## CYB561A (Transmembrane ascorbate ferrireductase 1) in Arabidopsis thaliana

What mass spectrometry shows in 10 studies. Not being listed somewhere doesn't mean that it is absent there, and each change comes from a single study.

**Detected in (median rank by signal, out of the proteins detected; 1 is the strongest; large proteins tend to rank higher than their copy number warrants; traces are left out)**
* root [rank 1300 of 3700 (2 studies, 1100 to 1500)]
* leaf [rank 2200 of 4300 (1 study)]
* seedling [rank 2600 of 5600 (2 studies, 1000 to 4200)]
* shoot [rank 2100 of 3800 (2 studies, 1900 to 2400)]
* seed [rank 3200 of 7800 (1 study)]
* whole plant [rank 3300 of 5500 (2 studies, 3200 to 3400)]

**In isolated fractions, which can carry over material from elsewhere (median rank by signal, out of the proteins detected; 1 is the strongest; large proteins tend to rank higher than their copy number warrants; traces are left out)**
* root, plasma membrane [rank 1100 of 4800 (1 study)]